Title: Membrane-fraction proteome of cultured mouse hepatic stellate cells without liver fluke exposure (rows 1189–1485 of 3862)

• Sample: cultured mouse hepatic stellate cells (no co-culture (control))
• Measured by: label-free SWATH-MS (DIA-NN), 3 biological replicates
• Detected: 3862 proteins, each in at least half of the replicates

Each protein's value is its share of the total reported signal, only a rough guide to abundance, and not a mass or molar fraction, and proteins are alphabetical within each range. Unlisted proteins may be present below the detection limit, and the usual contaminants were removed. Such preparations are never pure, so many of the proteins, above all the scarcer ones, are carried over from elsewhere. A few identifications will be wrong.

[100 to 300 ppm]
Isobutyryl-CoA dehydrogenase, mitochondrial (Acad8): annotated in: mitochondrion; ADP-ribosylation factor-like protein 1 (Arl1): annotated in: Golgi and membrane; Exportin-2 (Cse1l): annotated in: cytoplasm and nucleus; DnaJ homolog subfamily A member 1 (Dnaja1): annotated in: membrane and cytoplasm; Mitochondrial fission 1 protein (Fis1): annotated in: mitochondrion and peroxisome; Far upstream element (FUSE) binding protein 3 (Fubp3); Growth hormone-inducible transmembrane protein (Ghitm): annotated in: mitochondrion; Probable glutathione peroxidase 8 (Gpx8): annotated in: membrane; Glutathione reductase, mitochondrial (Gsr): annotated in: mitochondrion and cytoplasm.
GTPase HRas (Hras): annotated in: cell membrane and Golgi; Inverted formin-2 (Inf2): annotated in: cytoplasm and perinuclear region; Delta(14)-sterol reductase LBR (Lbr): annotated in: nucleus and cytoplasm; Lipid droplet-associated hydrolase (Ldah): annotated in: lipid droplet and endoplasmic reticulum; U6 snRNA-associated Sm-like protein LSm4 (Lsm4): annotated in: nucleus; Mitotic spindle assembly checkpoint protein MAD1 (Mad1l1): annotated in: nucleus and chromosome; Mitotic spindle assembly checkpoint protein MAD2A (Mad2l1): annotated in: nucleus and chromosome; DNA replication licensing factor MCM4 (Mcm4): annotated in: nucleus and chromosome; DNA replication licensing factor MCM7 (Mcm7): annotated in: nucleus and chromosome.
Large ribosomal subunit protein bL33m (Mrpl33): annotated in: mitochondrion; Large ribosomal subunit protein mL55 (Mrpl55): annotated in: mitochondrion; Small ribosomal subunit protein uS9m (Mrps9): annotated in: mitochondrion; NADH dehydrogenase [ubiquinone] 1 beta subcomplex subunit 3 (Ndufb3): annotated in: mitochondrion; Protein NipSnap homolog 2 (Nipsnap2): annotated in: mitochondrion and cytoplasm; Paralemmin A kinase anchor protein (Pakap); Protein arginine N-methyltransferase 1 (Prmt1): annotated in: nucleus and nucleoplasm; 26S proteasome non-ATPase regulatory subunit 13 (Psmd13); Ras-related protein Rab-31 (Rab31): annotated in: early endosome and Golgi.
Ras-related protein Rab-32 (Rab32): annotated in: mitochondrion and cytoplasmic vesicle; Translocation protein SEC62 (Sec62): annotated in: endoplasmic reticulum; Zinc transporter 7 (Slc30a7): annotated in: Golgi and cytoplasmic vesicle; Tripeptidyl-peptidase 2 (Tpp2): annotated in: cytoplasm and nucleus; Nucleolar transcription factor 1 (Ubtf): annotated in: nucleus and nucleolus; Utrophin (Utrn); Tyrosine-protein kinase Yes (Yes1): annotated in: cell membrane and cytoplasm.

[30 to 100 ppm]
Alanine--tRNA ligase, cytoplasmic (Aars1): annotated in: cytoplasm and nucleus; Peroxisomal acyl-coenzyme A oxidase 1 (Acox1): annotated in: peroxisome; Low molecular weight phosphotyrosine protein phosphatase (Acp1): annotated in: cytoplasm; Long-chain-fatty-acid--CoA ligase 5 (Acsl5): annotated in: mitochondrion and endoplasmic reticulum; Aminoacyl tRNA synthase complex-interacting multifunctional protein 1 (Aimp1): annotated in: nucleus and cytoplasm; Adenylate kinase 4, mitochondrial (Ak4): annotated in: mitochondrion; 4-trimethylaminobutyraldehyde dehydrogenase (Aldh9a1): annotated in: cytoplasm and cytosol; E3 ubiquitin-protein ligase AMFR (Amfr): annotated in: endoplasmic reticulum; Anaphase-promoting complex subunit 2 (Anapc2); Anoctamin-6 (Ano6): annotated in: cell membrane; Apoptosis inhibitor 5 (Api5): annotated in: nucleus and cytoplasm.
Adenine phosphoribosyltransferase (Aprt): annotated in: cytoplasm; Coatomer subunit delta (Arcn1): annotated in: cytoplasm and Golgi; ADP-ribosylation factor GTPase-activating protein 1 (Arfgap1): annotated in: cytoplasm and Golgi; Arginine and glutamate-rich protein 1 (Arglu1): annotated in: nucleus and chromosome; Bifunctional purine biosynthesis protein ATIC (Atic): annotated in: cytoplasm and cytosol; V-type proton ATPase subunit C 1 (Atp6v1c1): annotated in: cytoplasmic vesicle and secretory vesicle; V-type proton ATPase subunit G 1 (Atp6v1g1): annotated in: apical cell membrane; Ataxin-2-like protein (Atxn2l): annotated in: membrane and cytoplasm; Brain acid soluble protein 1 (Basp1): annotated in: cell membrane and cell projection; Bcl-2-like protein 13 (Bcl2l13): annotated in: mitochondrion; Golgi-resident adenosine 3',5'-bisphosphate 3'-phosphatase (Bpnt2): annotated in: Golgi.
Bone marrow stromal antigen 2 (Bst2): annotated in: Golgi and cell membrane; Calpain-2 catalytic subunit (Capn2): annotated in: cytoplasm and cell membrane; Calpain small subunit 1 (Capns1): annotated in: cytoplasm and cell membrane; Chromobox protein homolog 1 (Cbx1): annotated in: nucleus; Cyclin-dependent kinase 1 (Cdk1): annotated in: nucleus and cytoplasm; CUGBP Elav-like family member 2 (Celf2): annotated in: nucleus and cytoplasm; Ceramide synthase 5 (Cers5): annotated in: endoplasmic reticulum; Charged multivesicular body protein 4b (Chmp4b): annotated in: cytoplasm and cytosol; Calcineurin B homologous protein 1 (Chp1): annotated in: nucleus and cytoplasm; Protein canopy homolog 3 (Cnpy3): annotated in: endoplasmic reticulum; Protein canopy homolog 4 (Cnpy4): annotated in: secreted.
Cytochrome c oxidase assembly factor 7 (Coa7): annotated in: mitochondrion; Collagen alpha-2(I) chain (Col1a2): annotated in: secreted and extracellular space; Collagen alpha-2(VI) chain (Col6a2): annotated in: secreted and extracellular space; Coronin-1C (Coro1c): annotated in: cell membrane and cell projection; Cytochrome c oxidase subunit 7A2, mitochondrial (Cox7a2): annotated in: mitochondrion; Cleavage and polyadenylation specificity factor subunit 3 (Cpsf3): annotated in: nucleus; Cold shock domain-containing protein E1 (Csde1): annotated in: cytoplasm and stress granule; Casein kinase II subunit alpha (Csnk2a1): annotated in: nucleus; Cleavage stimulation factor subunit 2 (Cstf2): annotated in: nucleus; Cleavage stimulation factor subunit 3 (Cstf3): annotated in: nucleus; Putative hydrolase DDAH2 (Ddah2): annotated in: cytoplasm and mitochondrion.
Probable ATP-dependent RNA helicase DDX20 (Ddx20): annotated in: cytoplasm and nucleus; Spliceosome RNA helicase Ddx39b (Ddx39b): annotated in: nucleus and cytoplasm; ATP-dependent RNA helicase DDX50 (Ddx50): annotated in: nucleus and nucleolus; Probable ATP-dependent RNA helicase DDX6 (Ddx6): annotated in: cytoplasm and p-body; Deoxyguanosine kinase, mitochondrial (Dguok): annotated in: mitochondrion and cytoplasm; Dehydrogenase/reductase SDR family member 4 (Dhrs4): annotated in: peroxisome; Dehydrogenase/reductase SDR family member 7B (Dhrs7b): annotated in: endoplasmic reticulum; Disks large homolog 1 (Dlg1): annotated in: cell membrane and basolateral cell membrane; DnaJ homolog subfamily C member 8 (Dnajc8): annotated in: nucleus; Dihydropyrimidinase-related protein 2 (Dpysl2): annotated in: cytoplasm and cytosol; Enoyl-CoA delta isomerase 2 (Eci2): annotated in: mitochondrion and peroxisome.
EGF-containing fibulin-like extracellular matrix protein 1 (Efemp1): annotated in: secreted and extracellular space; EF-hand domain-containing protein D2 (Efhd2): annotated in: membrane raft; Eukaryotic translation initiation factor 3 subunit F (Eif3f): annotated in: cytoplasm; Eukaryotic translation initiation factor 3 subunit L (Eif3l): annotated in: cytoplasm; Eukaryotic translation initiation factor 4H (Eif4h): annotated in: cytoplasm and perinuclear region; ER membrane protein complex subunit 2 (Emc2): annotated in: endoplasmic reticulum; ER membrane protein complex subunit 8 (Emc8): annotated in: endoplasmic reticulum; Band 4.1-like protein 3 (Epb41l3): annotated in: cytoplasm and cytoskeleton; GTPase Era, mitochondrial (Eral1): annotated in: mitochondrion; Protein FAM177A1 (Fam177a1); Fatty acyl-CoA reductase 1 (Far1): annotated in: peroxisome.
Fatty acid synthase (Fasn): annotated in: cytoplasm and melanosome; Adrenodoxin, mitochondrial (Fdx1): annotated in: mitochondrion; Flap endonuclease 1 (Fen1): annotated in: nucleus and nucleolus; Peptidyl-prolyl cis-trans isomerase FKBP1A (Fkbp1a): annotated in: cytoplasm and cytosol; Peptidyl-prolyl cis-trans isomerase FKBP3 (Fkbp3): annotated in: nucleus; Peptidyl-prolyl cis-trans isomerase FKBP7 (Fkbp7): annotated in: endoplasmic reticulum; Flotillin-1 (Flot1): annotated in: cell membrane and endosome; RNA-binding protein FXR2 (Fxr2): annotated in: cytoplasm and cytoplasmic ribonucleoprotein granule; Glucose-6-phosphate 1-dehydrogenase X (G6pdx): annotated in: cytoplasm and cytosol; Large ribosomal subunit protein mL64 (Gadd45gip1): annotated in: mitochondrion and nucleus; Guanine nucleotide-binding protein G(I)/G(S)/G(O) subunit gamma-5 (Gng5): annotated in: cell membrane.
Golgi membrane protein 1 (Golm1): annotated in: Golgi; Glypican-4 (Gpc4): annotated in: cell membrane and secreted; G-protein coupled receptor 39 (Gpr39): annotated in: cell membrane; G-rich sequence factor 1 (Grsf1): annotated in: mitochondrion; H-2 class I histocompatibility antigen, D-B alpha chain (H2-D1): annotated in: membrane; Histone deacetylase 1 (Hdac1): annotated in: nucleus; Hepatoma-derived growth factor (Hdgf): annotated in: nucleus and cytoplasm; Heparan-alpha-glucosaminide N-acetyltransferase (Hgsnat): annotated in: lysosome; Adenosine 5'-monophosphoramidase HINT2 (Hint2): annotated in: mitochondrion; Hexokinase-1 (Hk1): annotated in: mitochondrion and cytoplasm; Hexokinase-2 (Hk2): annotated in: mitochondrion and cytoplasm.
High mobility group protein B1 (Hmgb1): annotated in: nucleus and cytoplasm; Heterogeneous nuclear ribonucleoprotein H2 (Hnrnph2): annotated in: nucleus and nucleoplasm; 17S U2 SnRNP complex component HTATSF1 (Htatsf1): annotated in: nucleus and chromosome; Isoleucine--tRNA ligase, cytoplasmic (Iars1): annotated in: cytoplasm and cytosol; Insulin-like growth factor 2 mRNA-binding protein 3 (Igf2bp3): annotated in: nucleus and cytoplasm; Protein Red (Ik): annotated in: nucleus and nucleoplasm; Inhibitor of nuclear factor kappa-B kinase-interacting protein (Ikbip): annotated in: endoplasmic reticulum; Importin-7 (Ipo7): annotated in: cytoplasm and nucleus; Immunity-related GTPase family M protein 1 (Irgm1): annotated in: Golgi and cell membrane; Iron-sulfur cluster assembly enzyme ISCU (Iscu): annotated in: mitochondrion; Isochorismatase domain-containing protein 2A (Isoc2a): annotated in: cytoplasm and nucleus.
Integrin alpha-1 (Itga1): annotated in: membrane; Ragulator complex protein LAMTOR1 (Lamtor1): annotated in: lysosome and late endosome membrane; Leucine--tRNA ligase, cytoplasmic (Lars1): annotated in: cytoplasm; Mitochondrial proton/calcium exchanger protein (Letm1): annotated in: mitochondrion; Galectin-3-binding protein (Lgals3bp): annotated in: secreted and extracellular space; Lipase maturation factor 2 (Lmf2): annotated in: endoplasmic reticulum; Lysophosphatidylcholine acyltransferase 2 (Lpcat2): annotated in: endoplasmic reticulum and Golgi; Low-density lipoprotein receptor-related protein 2 (Lrp2): annotated in: apical cell membrane and endosome lumen; Large subunit GTPase 1 homolog (Lsg1): annotated in: cytoplasm and endoplasmic reticulum; Lymphocyte antigen 75 (Ly75): annotated in: membrane; Cell growth-regulating nucleolar protein (Lyar): annotated in: nucleus and nucleolus.
Alpha-mannosidase 2 (Man2a1): annotated in: Golgi; Methionine--tRNA ligase, cytoplasmic (Mars1): annotated in: cytoplasm and cytosol; Calcium uniporter protein, mitochondrial (Mcu): annotated in: mitochondrion; Enoyl-[acyl-carrier-protein] reductase, mitochondrial (Mecr): annotated in: mitochondrion; Alpha-1,6-mannosyl-glycoprotein 2-beta-N-acetylglucosaminyltransferase (Mgat2): annotated in: Golgi; Multiple inositol polyphosphate phosphatase 1 (Minpp1): annotated in: endoplasmic reticulum and secreted; Mitochondrial pyruvate carrier 1 (Mpc1): annotated in: mitochondrion; Mitochondrial pyruvate carrier 2 (Mpc2): annotated in: mitochondrion; Large ribosomal subunit protein uL1m (Mrpl1): annotated in: mitochondrion; Large ribosomal subunit protein uL13m (Mrpl13): annotated in: mitochondrion; Large ribosomal subunit protein uL15m (Mrpl15): annotated in: mitochondrion.
Large ribosomal subunit protein bL19m (Mrpl19): annotated in: mitochondrion; Large ribosomal subunit protein uL22m (Mrpl22): annotated in: mitochondrion; Large ribosomal subunit protein bL27m (Mrpl27): annotated in: mitochondrion; Large ribosomal subunit protein mL39 (Mrpl39): annotated in: mitochondrion; Large ribosomal subunit protein mL41 (Mrpl41): annotated in: mitochondrion; Large ribosomal subunit protein mL44 (Mrpl44): annotated in: mitochondrion; Large ribosomal subunit protein mL45 (Mrpl45): annotated in: mitochondrion; Large ribosomal subunit protein mL46 (Mrpl46): annotated in: mitochondrion; Small ribosomal subunit protein bS21m (Mrps21): annotated in: mitochondrion; Small ribosomal subunit protein mS31 (Mrps31): annotated in: mitochondrion; Methylsterol monooxygenase 1 (Msmo1): annotated in: endoplasmic reticulum.
Mitochondrial carrier homolog 1 (Mtch1): annotated in: mitochondrion; Cytochrome c oxidase subunit 1 (Mtco1): annotated in: mitochondrion; Matrix-remodeling-associated protein 7 (Mxra7): annotated in: membrane; Myosin light chain 1/3, skeletal muscle isoform (Myl1/Myl3); Nascent polypeptide-associated complex subunit alpha, muscle-specific form (Naca): annotated in: cytoplasm and nucleus; Nucleosome assembly protein 1-like 1 (Nap1l1): annotated in: nucleus and cytoplasm; Nuclear cap-binding protein subunit 1 (Ncbp1): annotated in: nucleus and cytoplasm; Neutral cholesterol ester hydrolase 1 (Nceh1): annotated in: cell membrane and microsome; NADH dehydrogenase [ubiquinone] 1 alpha subcomplex subunit 11 (Ndufa11): annotated in: mitochondrion; NADH dehydrogenase [ubiquinone] 1 alpha subcomplex subunit 2 (Ndufa2): annotated in: mitochondrion; NADH dehydrogenase [ubiquinone] 1 alpha subcomplex subunit 9, mitochondrial (Ndufa9): annotated in: mitochondrion.
NADH dehydrogenase [ubiquinone] 1 beta subcomplex subunit 9 (Ndufb9): annotated in: mitochondrion; NADH dehydrogenase [ubiquinone] iron-sulfur protein 4, mitochondrial (Ndufs4): annotated in: mitochondrion; E3 ubiquitin-protein ligase NEDD4 (Nedd4): annotated in: cytoplasm and nucleus; H/ACA ribonucleoprotein complex subunit 2 (Nhp2): annotated in: nucleus and nucleolus; Protein Niban 2 (Niban2): annotated in: cytoplasm and cytosol; NIF3-like protein 1 (Nif3l1): annotated in: cytoplasm and nucleus; MKI67 FHA domain-interacting nucleolar phosphoprotein (Nifk): annotated in: nucleus and nucleolus; 60S ribosome subunit biogenesis protein NIP7 homolog (Nip7): annotated in: nucleus and nucleolus; Nucleolar protein 16 (Nop16): annotated in: nucleus and nucleolus; NPC intracellular cholesterol transporter 1 (Npc1): annotated in: late endosome membrane and lysosome; Nucleoporin NUP188 (Nup188): annotated in: nucleus and nuclear pore complex.
2-oxoglutarate dehydrogenase-like, mitochondrial (Ogdhl); Propionyl-CoA carboxylase alpha chain, mitochondrial (Pcca): annotated in: mitochondrion; Propionyl-CoA carboxylase beta chain, mitochondrial (Pccb): annotated in: mitochondrion; Prenylcysteine oxidase 1-like (Pcyox1l): annotated in: secreted; Protein RRP5 homolog (Pdcd11): annotated in: nucleus and nucleolus; Programmed cell death 6-interacting protein (Pdcd6ip): annotated in: cytoplasm and cytosol; Platelet-derived growth factor receptor alpha (Pdgfra): annotated in: cell membrane and cell projection; Platelet-derived growth factor receptor beta (Pdgfrb): annotated in: cell membrane and cytoplasmic vesicle; Protein disulfide-isomerase A5 (Pdia5): annotated in: endoplasmic reticulum; PDZ and LIM domain protein 7 (Pdlim7): annotated in: cytoplasm and cytoskeleton; Peroxisomal trans-2-enoyl-CoA reductase (Pecr): annotated in: peroxisome.
Phosphatidylinositol-binding clathrin assembly protein (Picalm): annotated in: cell membrane and membrane; GPI-anchor transamidase component PIGS (Pigs): annotated in: endoplasmic reticulum; Phospholipase A-2-activating protein (Plaa): annotated in: nucleus and cytoplasm; Plastin-3 (Pls3): annotated in: cytoplasm; Polyribonucleotide nucleotidyltransferase 1, mitochondrial (Pnpt1): annotated in: cytoplasm and mitochondrion; Suppressor of SWI4 1 homolog (Ppan): annotated in: nucleus and nucleolus; Peptidyl-prolyl cis-trans isomerase C (Ppic): annotated in: cytoplasm; Peptidyl-prolyl cis-trans isomerase H (Ppih): annotated in: nucleus and cytoplasm; Protoporphyrinogen oxidase (Ppox): annotated in: mitochondrion; Serine/threonine-protein phosphatase PP1-beta catalytic subunit (Ppp1cb): annotated in: cytoplasm and nucleus; Peroxiredoxin-6 (Prdx6): annotated in: cytoplasm and lysosome.
Major prion protein (Prnp): annotated in: cell membrane and Golgi; Proteasome subunit alpha type-3 (Psma3): annotated in: cytoplasm and nucleus; Proteasome subunit alpha type-5 (Psma5): annotated in: cytoplasm and nucleus; Proteasome subunit alpha type-6 (Psma6): annotated in: cytoplasm and nucleus; Proteasome subunit beta type-3 (Psmb3): annotated in: cytoplasm and nucleus; Proteasome subunit beta type-5 (Psmb5): annotated in: cytoplasm and nucleus; Proteasome subunit beta type-6 (Psmb6): annotated in: cytoplasm and nucleus; 26S proteasome regulatory subunit 6A (Psmc3): annotated in: cytoplasm and nucleus; 26S proteasome non-ATPase regulatory subunit 2 (Psmd2); 26S proteasome non-ATPase regulatory subunit 6 (Psmd6); Proteasome activator complex subunit 1 (Psme1).
Prostaglandin E synthase 2 (Ptges2): annotated in: Golgi and nucleus; Receptor-type tyrosine-protein phosphatase alpha (Ptpra): annotated in: cell membrane and cell junction; Peptidyl-tRNA hydrolase 2, mitochondrial (Ptrh2): annotated in: mitochondrion; Ras-related protein Rab-27B (Rab27b): annotated in: membrane and late endosome; Ras-related protein Rab-34 (Rab34): annotated in: cytoplasm and Golgi; Ras-related protein Rab-3B (Rab3b): annotated in: cell membrane and Golgi; Rab3 GTPase-activating protein non-catalytic subunit (Rab3gap2): annotated in: cytoplasm and endoplasmic reticulum; Retinoic acid early-inducible protein 1-epsilon (Raet1e): annotated in: cell membrane; Ras-related protein Ral-A (Rala): annotated in: cell membrane and cleavage furrow; Ras-related protein Rap-2b (Rap2b): annotated in: recycling endosome membrane; RNA-binding protein 28 (Rbm28): annotated in: nucleus and nucleolus.
Reticulocalbin-2 (Rcn2): annotated in: endoplasmic reticulum; Ribonuclease inhibitor (Rnh1): annotated in: cytoplasm and nucleus; Protein XRP2 (Rp2): annotated in: cell membrane and cell projection; Ribosome production factor 2 homolog (Rpf2): annotated in: nucleus and nucleolus; Ribosomal protein eL22-like 1 (Rpl22l1); Large ribosomal subunit protein uL30-like 1 (Rpl7l1); U4/U6.U5 tri-snRNP-associated protein 1 (Sart1): annotated in: nucleus; Scavenger receptor class B member 1 (Scarb1): annotated in: cell membrane and membrane; Saccharopine dehydrogenase-like oxidoreductase (Sccpdh); Stromal cell-derived factor 2 (Sdf2): annotated in: secreted; Septin-7 (Septin7): annotated in: cytoplasm and chromosome.
Plasminogen activator inhibitor 1 (Serpine1): annotated in: secreted; Protein SET (Set): annotated in: cytoplasm and cytosol; Solute carrier family 12 member 4 (Slc12a4): annotated in: cell membrane; Neutral amino acid transporter B(0) (Slc1a5): annotated in: cell membrane and melanosome; Electrogenic aspartate/glutamate antiporter SLC25A13, mitochondrial (Slc25a13): annotated in: mitochondrion; Mitochondrial carnitine/acylcarnitine carrier protein (Slc25a20): annotated in: mitochondrion; Choline transporter-like protein 2 (Slc44a2): annotated in: cell membrane and mitochondrion; U2 small nuclear ribonucleoprotein B'' (Snrpb2): annotated in: nucleus; Beta-2-syntrophin (Sntb2): annotated in: membrane and cytoplasmic vesicle; Sorting nexin-2 (Snx2): annotated in: early endosome membrane and cell projection; Sorting nexin-9 (Snx9): annotated in: cytoplasmic vesicle membrane and cell membrane.
Serine palmitoyltransferase 1 (Sptlc1): annotated in: endoplasmic reticulum; Serine palmitoyltransferase 2 (Sptlc2): annotated in: endoplasmic reticulum; Squalene monooxygenase (Sqle): annotated in: microsome membrane and endoplasmic reticulum; Spermidine synthase (Srm); Serine/arginine repetitive matrix protein 1 (Srrm1): annotated in: nucleus; FACT complex subunit SSRP1 (Ssrp1): annotated in: nucleus and chromosome; STARD3 N-terminal-like protein (Stard3nl): annotated in: late endosome membrane; Stimulator of interferon genes protein (Sting1): annotated in: endoplasmic reticulum and cytoplasm; Dolichyl-diphosphooligosaccharide--protein glycosyltransferase subunit STT3B (Stt3b): annotated in: endoplasmic reticulum; Small ubiquitin-related modifier 2 (Sumo2): annotated in: nucleus and pml body; Synaptophysin-like protein 1 (Sypl1): annotated in: cytoplasmic vesicle membrane and melanosome.
E3 ubiquitin-protein ligase synoviolin (Syvn1): annotated in: endoplasmic reticulum; TBC1 domain family member 15 (Tbc1d15): annotated in: cytoplasm; Nucleolysin TIAR (Tial1): annotated in: nucleus and cytoplasm; Putative divalent cation/proton antiporter TMEM165 (Tmem165): annotated in: Golgi; Mechanosensitive cation channel TMEM63A (Tmem63a): annotated in: lysosome and early endosome membrane; Tropomodulin-3 (Tmod3): annotated in: cytoplasm and cytoskeleton; Translocating chain-associated membrane protein 1 (Tram1): annotated in: endoplasmic reticulum; transcript=maker-scaffold10x_19_pilon-snap-gene-0.108-mRNA-1; transcript=maker-scaffold10x_311_pilon-augustus-gene-0.72-mRNA-1; transcript=maker-scaffold10x_47_pilon-snap-gene-0.45-mRNA-1; transcript=maker-scaffold10x_59_pilon-augustus-gene-0.5-mRNA-1.
transcript=maker-scaffold10x_720_pilon-snap-gene-0.15-mRNA-1; CCA tRNA nucleotidyltransferase 1, mitochondrial (Trnt1): annotated in: mitochondrion and cytoplasm; Translocator protein (Tspo): annotated in: mitochondrion and membrane; Titin (Ttn): annotated in: cytoplasm and nucleus; Tubulin beta-2A chain (Tubb2a/Tubb2b): annotated in: cytoplasm and cytoskeleton; Ubiquitin-conjugating enzyme E2 D3 (Ube2d3/Ube2d2): annotated in: cell membrane and endosome membrane; Ubiquitin-conjugating enzyme E2 variant 2 (Ube2v2); E3 UFM1-protein ligase 1 (Ufl1): annotated in: endoplasmic reticulum and cytoplasm; UDP-glucose 6-dehydrogenase (Ugdh); Regulator of nonsense transcripts 1 (Upf1): annotated in: cytoplasm and p-body; Small subunit processome component 20 homolog (Utp20): annotated in: nucleus and nucleolus.
U3 small nucleolar RNA-associated protein 25 homolog (Utp25): annotated in: nucleus and nucleolus; Pantetheinase (Vnn1): annotated in: cell membrane; Ribosome biogenesis protein WDR12 (Wdr12): annotated in: nucleus and nucleolus; Pre-mRNA-splicing factor SYF1 (Xab2): annotated in: nucleus; Protein YIPF4 (Yipf4): annotated in: Golgi; 14-3-3 protein gamma (Ywhag): annotated in: cytoplasm and cytosol; Zinc finger CCCH domain-containing protein 18 (Zc3h18): annotated in: nucleus; Zinc finger protein-like 1 (Zfpl1): annotated in: Golgi; Outer kinetochore KNL1 complex subunit ZWINT (Zwint): annotated in: nucleus and chromosome; Zyxin (Zyx): annotated in: cytoplasm and cytoskeleton.